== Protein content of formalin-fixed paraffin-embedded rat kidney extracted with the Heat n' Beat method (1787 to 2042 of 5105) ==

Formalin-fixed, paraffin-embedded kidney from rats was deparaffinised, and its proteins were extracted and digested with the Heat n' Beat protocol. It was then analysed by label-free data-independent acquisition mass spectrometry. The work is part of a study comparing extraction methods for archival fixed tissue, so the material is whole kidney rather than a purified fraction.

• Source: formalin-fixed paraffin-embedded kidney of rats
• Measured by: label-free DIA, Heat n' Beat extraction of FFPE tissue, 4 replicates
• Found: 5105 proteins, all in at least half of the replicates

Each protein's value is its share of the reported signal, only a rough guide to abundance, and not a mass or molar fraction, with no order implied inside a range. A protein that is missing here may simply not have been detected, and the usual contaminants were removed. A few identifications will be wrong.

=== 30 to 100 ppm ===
• AABR07021465.2
• Abcb10 – ATP-binding cassette sub-family B member 10, mitochondrial
• Abcf1 – ATP-binding cassette sub-family F member 1
• Abracl
• Acin1 – Apoptotic chromatin condensation inducer 1
• Acly – ATP-citrate synthase
• Acot4 – Acyl-CoA thioesterase 4
• Acp2 – Lysosomal acid phosphatase
• Akr1c18 – Aldo-keto reductase family 1 member C18
• Akr1c9 – 3-alpha-hydroxysteroid dehydrogenase
• Ap3b1 – AP-3 complex subunit beta
• Apoc3 – Apolipoprotein C-III
• Arfip1 – ADP-ribosylation factor interacting protein 1
• Arl9 – ADP-ribosylation factor like GTPase 9
• Atad1 – Outer mitochondrial transmembrane helix translocase
• Atad3a – ATPase family AAA domain-containing protein 3A
• Atp11a – Phospholipid-transporting ATPase
• Atp2b1 – Calcium-transporting ATPase
• Bckdk – Branched-chain alpha-ketoacid dehydrogenase kinase
• Bola1 – BolA-like protein 1
• C9 – Complement component C9
• Calm2 – Calmodulin 1
• Ccdc93 – Coiled-coil domain-containing protein 93
• Cd2ap – CD2-associated protein
• Cd36 – Platelet glycoprotein 4
• Cd81 – Tetraspanin
• Cdv3 – Protein CDV3 homolog
• Chchd6 – MICOS complex subunit Mic25
• Chmp4b – Charged multivesicular body protein 4B
• Chp1 – Calcineurin B homologous protein 1
• Clic5 – Chloride intracellular channel protein 5
• Clmn – Calmin
• Col15a1 – Collagen type XV alpha 1 chain
• Commd2 – COMM domain containing 2
• Cops5 – COP9 signalosome complex subunit 5
• Cops6 – COP9 signalosome complex subunit 6
• Cops7a – COP9 signalosome subunit 7A
• Coq8a – Atypical kinase COQ8A, mitochondrial
• Cox7c – Cytochrome c oxidase subunit 7C, mitochondrial
• Cpne1 – Copine-1
• Creld2 – Protein disulfide isomerase Creld2
• Crlf3 – Cytokine receptor-like factor 3
• Csde1 – Cold shock domain-containing protein E1
• Ctps2 – CTP synthase 2
• Ctsz – Cathepsin Z
• Cyp2d26 – Cytochrome P450 2D26
• Dars2 – Aspartate--tRNA ligase, mitochondrial
• Dcn – Decorin
• Dctn1 – Dynactin subunit 1
• Ddx39a – ATP-dependent RNA helicase DDX39A
• Ddx46 – Probable ATP-dependent RNA helicase DDX46
• Ddx6 – Probable ATP-dependent RNA helicase DDX6
• Dkc1 – H/ACA ribonucleoprotein complex subunit DKC1
• Dnah7 – Dynein axonemal heavy chain 7
• Dnajc11
• Dusp3 – Dual specificity protein phosphatase
• Dync1li1 – Cytoplasmic dynein 1 light intermediate chain 1
• Dynlt3 – Dynein light chain Tctex-type 3
• Echdc1 – Ethylmalonyl-CoA decarboxylase
• Eftud2
• Eif2a – Eukaryotic translation initiation factor 2A
• Eif3h – Eukaryotic translation initiation factor 3 subunit H
• Eif4g2
• Eif5b – Eukaryotic translation initiation factor 5B
• Emc2 – ER membrane protein complex subunit 2
• Endog
• ENSRNOG00000062895 – Purine rich element binding protein B
• ENSRNOG00000065234
• Epb41l1 – Erythrocyte membrane protein band 4.1-like 1
• Epb41l2 – Erythrocyte membrane protein band 4.1-like 2
• Eps8 – Epidermal growth factor receptor kinase substrate 8
• Espn – Espin
• Exoc3l2 – Exocyst complex component 3-like 2
• Fam241b
• Fermt2 – FERM domain containing kindlin 2
• Fggy – FGGY carbohydrate kinase domain containing
• Fkbp9 – Peptidyl-prolyl cis-trans isomerase FKBP9
• Fxyd2 – Sodium/potassium-transporting ATPase subunit gamma
• G3bp2
• Gar1 – H/ACA ribonucleoprotein complex subunit 1
• Gcn1 – Stalled ribosome sensor GCN1
• Ggact – Gamma-glutamylaminecyclotransferase
• Gpd2 – Glycerol-3-phosphate dehydrogenase, mitochondrial
• Gstm4 – Glutathione S-transferase Mu 4
• Gstt1 – Glutathione S-transferase theta-1
• Guk1
• H1-9 – Histone H1.9
• Hdhd5 – Haloacid dehalogenase-like hydrolase domain-containing 5
• Hibch – 3-hydroxyisobutyryl-CoA hydrolase, mitochondrial
• Hnrnpll – Heterogeneous nuclear ribonucleoprotein L-like
• Hs1bp3 – HCLS1 binding protein 3
• Hsd17b12 – Very-long-chain 3-oxoacyl-CoA reductase
• Icam1 – Intercellular adhesion molecule 1
• Igg-2a – Ig gamma-2A chain C region
• Ilf3 – Interleukin enhancer-binding factor 3
• Inpp1 – Inositol polyphosphate 1-phosphatase
• Ipo5 – Importin 5
• Iscu – Iron-sulfur cluster assembly enzyme ISCU
• Isoc2 – Isochorismatase domain-containing protein 2
• Ist1 – IST1 homolog
• Isyna1 – Inositol-3-phosphate synthase 1
• Itih5 – Inter-alpha-trypsin inhibitor heavy chain 5
• Kbtbd11 – Kelch repeat and BTB domain containing 11
• Klc4 – Kinesin light chain 4
• Kpna4 – Karyopherin subunit alpha 4
• Krt7 – Keratin, type II cytoskeletal 7
• Lad1 – Ladinin 1
• Lama4 – Laminin subunit alpha-4
• Lbr – Delta(14)-sterol reductase LBR
• Lgalsl – Galectin
• Lmcd1 – LIM and cysteine-rich domains protein 1
• Lrp1b
• Lrrc47 – Leucine rich repeat containing 47
• Lzic – Protein LZIC
• Lztfl1 – Leucine zipper transcription factor-like protein 1
• Magt1 – Dolichyl-diphosphooligosaccharide--protein glycosyltransferase subunit MAGT1
• Man2b1 – Alpha-mannosidase
• Manba – Beta-mannosidase
• Mcu
• Metap1 – Methionine aminopeptidase
• Mettl26 – Methyltransferase-like 26
• Mgp – Matrix Gla protein
• Mien1 – Migration and invasion enhancer 1
• Mpi – Mannose-6-phosphate isomerase
• Mrpl13 – Mitochondrial ribosomal protein L13
• Mrpl19 – Large ribosomal subunit protein bL19m
• Mrpl46 – Large ribosomal subunit protein mL46
• Mrpl47 – Large ribosomal subunit protein uL29m
• Mrps16
• Mrps24
• Mrps5 – Small ribosomal subunit protein uS5m
• Mrps9
• Mta2 – Metastasis associated 1 family, member 2
• Myoz3
• Mypn – Myopalladin
• Naa15 – N(alpha)-acetyltransferase 15, NatA auxiliary subunit
• Nap1l1 – Nucleosome assembly protein 1-like 1
• Nedd4 – E3 ubiquitin-protein ligase
• Nexn – Nexilin (F actin binding protein)
• Niban2 – Protein Niban 2
• Nme1 – Nucleoside diphosphate kinase A
• Nmral1 – NmrA-like family domain-containing protein 1
• Nop56 – Nucleolar protein 56
• Npc2 – NPC intracellular cholesterol transporter 2
• Nt5dc1 – 5'-nucleotidase domain-containing protein 1
• Ntpcr – Nucleoside-triphosphatase, cancer-related
• Nup85 – Nuclear pore complex protein Nup85
• Opa1 – Dynamin-like GTPase OPA1, mitochondrial
• Osbpl8 – Oxysterol-binding protein
• Osgep – tRNA N6-adenosine threonylcarbamoyltransferase
• Otud6a – ubiquitinyl hydrolase 1
• Oxsm – 3-oxoacyl-[acyl-carrier-protein] synthase, mitochondrial
• P4ha1 – Prolyl 4-hydroxylase subunit alpha-1
• Pafah2 – Platelet-activating factor acetylhydrolase 2, cytoplasmic
• Paip1 – Polyadenylate-binding protein-interacting protein 1
• Palld – Palladin, cytoskeletal associated protein
• Pals2 – Protein associated with LIN7 2, MAGUK p55 family member
• Pcmt1 – Protein-L-isoaspartate(D-aspartate) O-methyltransferase
• Pcna – Proliferating cell nuclear antigen
• Pcyt2 – Ethanolamine-phosphate cytidylyltransferase
• Pdcd4 – Programmed cell death protein 4
• Pdcd5 – Programmed cell death protein 5
• Pitrm1 – Presequence protease, mitochondrial
• Plaa – Phospholipase A-2-activating protein
• Plekhf2 – Pleckstrin homology domain-containing family F member 2
• Plin3 – Perilipin
• Podxl – Podocalyxin
• Polr2e – DNA-directed RNA polymerases I, II, and III subunit RPABC1
• Postn – Periostin
• Ppm1a – Protein phosphatase 1A
• Ppp1r1a – Protein phosphatase 1 regulatory subunit 1A
• Ppp1r7 – Protein phosphatase 1 regulatory subunit 7
• Ppp2r5e – Serine/threonine-protein phosphatase 2A 56 kDa regulatory subunit
• Ppp4c – Serine/threonine-protein phosphatase
• Ppp5c – Serine/threonine-protein phosphatase 5
• Prpf8 – Pre-mRNA-processing-splicing factor 8
• Prpsap2 – Phosphoribosyl pyrophosphate synthase-associated protein 2
• Psmd6 – 26S proteasome non-ATPase regulatory subunit 6
• Pspc1 – Paraspeckle component 1
• Ptk2 – Focal adhesion kinase 1
• Ptpa – Serine/threonine-protein phosphatase 2A activator
• Puf60 – Poly(U)-binding-splicing factor PUF60
• Qki – KH domain-containing RNA-binding protein QKI
• Rab5a – small monomeric GTPase
• Rab5b
• Rab8b – Ras-related protein Rab-8B
• Rad21 – RAD21 cohesin complex component
• Rbm25l1 – RNA binding motif protein 25-like 1
• Rbm8a – RNA-binding protein 8A
• Reep5 – Receptor expression-enhancing protein 5
• Rela – RELA proto-oncogene, NF-kB subunit
• Renbp – N-acylglucosamine 2-epimerase
• Rhot1 – Mitochondrial Rho GTPase
• Rnase4 – Ribonuclease 4
• Rras2 – RAS related 2
• Rtca – RNA 3'-terminal phosphate cyclase
• Rtn4ip1
• Scarb2 – Lysosome membrane protein 2
• Scin – Scinderin
• Sec22b – Vesicle-trafficking protein SEC22b
• Sec24a – SEC24 homolog A, COPII coat complex component
• Sephs1 – Selenide, water dikinase 1
• Sepsecs
• Septin9 – Septin-9
• Serping1 – Plasma protease C1 inhibitor
• Sf3a1 – Splicing factor 3A subunit 1
• Sf3b1 – Splicing factor 3B subunit 1
• Sfxn3 – Sideroflexin-3
• Sirt2 – NAD-dependent protein deacetylase sirtuin-2
• Sirt3 – Sirtuin 3
• Skic2 – SKI2 subunit of superkiller complex
• Slc22a12 – Solute carrier family 22 member 12
• Slc22a8 – Organic anion transporter 3
• Slc23a1 – Solute carrier family 23 member 1
• Slc44a4 – Choline transporter-like protein 4
• Slc47a1 – Multidrug and toxin extrusion protein 1
• Slc7a13 – Solute carrier family 7 member 13
• Snta1 – Alpha-1-syntrophin
• Snx27 – Sorting nexin 27
• Sorbs1 – Sorbin and SH3 domain containing 1
• Sorbs3
• Spta1 – Spectrin alpha chain, erythrocytic 1
• Sqor – Sulfide:quinone oxidoreductase, mitochondrial
• Srsf6 – Serine/arginine-rich splicing factor 6
• Stt3a – Dolichyl-diphosphooligosaccharide--protein glycosyltransferase subunit STT3A
• Stxbp2 – Syntaxin binding protein 2
• Sult1a1 – Sulfotransferase 1A1
• Swap70 – Switching B-cell complex subunit SWAP70
• Sypl1
• Thumpd1 – THUMP domain-containing protein 1
• Tjp1 – Tight junction protein ZO-1
• Tln2 – Talin 2
• Tmsb10 – Thymosin beta-10
• Tmx2 – Thioredoxin-related transmembrane protein 2
• Tnc – Tenascin
• Tom1l2 – Target of myb1 like 2 membrane trafficking protein
• Tomm20 – Mitochondrial import receptor subunit TOM20 homolog
• Top1 – DNA topoisomerase 1
• Trappc5 – Trafficking protein particle complex subunit 5
• Trnt1
• Txn2 – Thioredoxin, mitochondrial
• Uba5 – Ubiquitin-like modifier-activating enzyme 5
• Uchl3 – Ubiquitin carboxyl-terminal hydrolase isozyme L3
• Uchl5 – Ubiquitin carboxyl-terminal hydrolase
• Uqcr10 – Complex III subunit 9
• Usp10 – Ubiquitin carboxyl-terminal hydrolase 10
• Utrn – Utrophin
• Vasp – Vasodilator-stimulated phosphoprotein
• Vnn1 – Pantetheinase
• Vps13a – Vacuolar protein sorting 13 homolog A
• Vps25 – Vacuolar protein-sorting-associated protein 25
• Vps4a – vesicle-fusing ATPase
• Vps4b – vesicle-fusing ATPase
• Vti1b – Vesicle transport through interaction with t-SNAREs homolog 1B
• Xpo1 – Exportin-1
• Ykt6 – Synaptobrevin homolog YKT6